# Gallus gallus A0A3Q2TS28 (Protein HGH1 homolog)

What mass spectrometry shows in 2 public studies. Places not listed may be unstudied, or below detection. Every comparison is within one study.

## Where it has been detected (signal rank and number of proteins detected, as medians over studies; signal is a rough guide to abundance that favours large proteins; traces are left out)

midbrain: no. 1400 of 5800 (1 study)
chondrogenic micromass culture: no. 2500 of 5900 (1 study)

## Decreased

chondrogenic micromass cultures from chicken embryonic limb bud chondroprogenitor cells; day 15 vs day 1 of chondrogenic culture: 3.2× (n=3)
chondrogenic micromass cultures from chicken embryonic limb bud chondroprogenitor cells; day 6 vs day 1 of chondrogenic culture: 9.9× (n=3)